## Zea mays Serpin-Z1 (ZEAMMB73_Zm00001d013737)

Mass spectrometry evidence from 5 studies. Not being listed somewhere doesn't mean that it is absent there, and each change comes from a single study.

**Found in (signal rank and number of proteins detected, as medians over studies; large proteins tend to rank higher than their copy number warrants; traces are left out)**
leaf: rank 640 of 1700 (1 study)
root (Zea mays with Herbaspirillum seropedicae): rank 520 of 1000 (1 study)
root: rank 760 of 1600 (2 studies, 640 to 870)

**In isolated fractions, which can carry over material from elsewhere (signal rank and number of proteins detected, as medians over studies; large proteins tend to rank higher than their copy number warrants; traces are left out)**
leaf, depleted of abundant proteins: rank 600 of 2100 (1 study)

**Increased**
RuBisCO-depleted leaf extracts of maize inbred B73; drought (10 days) vs well-watered, in inbred B73: 2.3x (n=3)